## Gallus gallus LOC121108727 – THO complex 6

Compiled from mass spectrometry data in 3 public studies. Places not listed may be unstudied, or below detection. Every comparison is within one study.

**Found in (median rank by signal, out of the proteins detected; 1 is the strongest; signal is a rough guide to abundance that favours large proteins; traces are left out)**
- DT40 cells; no. 1200 of 4100 (1 study)
- brain; no. 2900 of 6300 (1 study)
- liver; no. 2800 of 5300 (1 study)

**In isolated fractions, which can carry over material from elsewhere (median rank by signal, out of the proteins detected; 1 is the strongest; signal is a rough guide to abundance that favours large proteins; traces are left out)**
- DT40 cells, chromatin; no. 960 of 4200 (1 study)